## Eukaryotic translation initiation factor 5B (LOC100814875), Glycine max

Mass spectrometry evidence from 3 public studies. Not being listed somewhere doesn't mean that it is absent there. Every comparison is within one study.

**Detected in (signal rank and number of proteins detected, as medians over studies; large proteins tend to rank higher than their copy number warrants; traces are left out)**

  radicle — rank 1600 of 3100 (1 study)
  seed — rank 2300 of 3500 (1 study)
  leaf — rank 4300 of 7200 (1 study)